**Arabidopsis thaliana VPS53 Vacuolar protein sorting-associated protein 53 A [Q0WQF4]**

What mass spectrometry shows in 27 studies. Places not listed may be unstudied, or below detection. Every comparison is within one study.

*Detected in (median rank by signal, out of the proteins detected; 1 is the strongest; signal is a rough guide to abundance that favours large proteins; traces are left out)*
cell suspension culture — rank 1200 of 4800 (1 study)
leaf epidermis — rank 1500 of 3700 (1 study)
cultured cells — rank 1800 of 3500 (3 studies, 1300 to 2900)
seedling — rank 2300 of 5800 (7 studies, 1500 to 4000)
leaf epidermis (Arabidopsis thaliana with Fusarium graminearum) — rank 2000 of 3600 (1 study)
root — rank 2900 of 6600 (5 studies, 2300 to 4500)
mature pollen — rank 2400 of 3700 (1 study)
leaf — rank 2600 of 4300 (1 study)
seed — rank 3600 of 7800 (1 study)
whole plant — rank 4200 of 8500 (2 studies, 3500 to 4800)

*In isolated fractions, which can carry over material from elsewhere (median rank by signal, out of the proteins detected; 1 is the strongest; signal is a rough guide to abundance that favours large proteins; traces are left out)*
seed, monosomes — rank 1500 of 5900 (1 study)
seed, polysomes — rank 1700 of 6400 (1 study)
cell suspension culture, soluble fraction — rank 1600 of 6000 (1 study)

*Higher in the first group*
Arabidopsis thaliana Col-0 plants; nitrogen starvation vs control with nitrogen: 1.7x (n=4)

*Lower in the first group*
Arabidopsis thaliana Col-0 plants; carbon starvation vs control with carbon: 1.5x (n=4)

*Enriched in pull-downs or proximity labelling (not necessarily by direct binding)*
streptavidin pull-downs of biotinylated proteins from 4-day-old Arabidopsis thaliana seedlings; PNET1-TurboID pull-down vs wild type: quantified only in PNET1-TurboID (n=2)
streptavidin pull-downs of biotinylated proteins from five-day-old Arabidopsis thaliana seedlings; TurboID-YFP-REM1.2 vs Col-0 without TurboID, both in 0.5 M sorbitol for 15 min: quantified only in REM1.2 sorbitol (n=3)
streptavidin pull-downs of biotinylated proteins from Arabidopsis thaliana seedlings expressing TurboID; ERC1-TurboID pull-down vs TurboID alone: 3.3x (n=3)